Proteasome subunit alpha type (LOC100193140) in Zea mays [A0A804R0N6]

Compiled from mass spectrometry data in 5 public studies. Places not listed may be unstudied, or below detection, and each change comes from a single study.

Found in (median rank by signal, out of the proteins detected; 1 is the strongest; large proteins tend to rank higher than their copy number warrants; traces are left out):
root (Zea mays with Herbaspirillum seropedicae): #330 of 1000 (1 study)
leaf: #440 of 1400 (2 studies, 400 to 470)
root: #700 of 1600 (4 studies, 210 to 790)

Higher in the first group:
leaves of popcorn maize seedlings of the osmotic-sensitive inbred line 1877-3 | PEG osmotic stress vs control in sensitive line | 3.2x (n=3)
roots of maize seedlings (var. Dekalb 7815) grown in CaCl2 solution | Herbaspirillum seropedicae HRC54 inoculation vs uninoculated | 1.7x (n=3)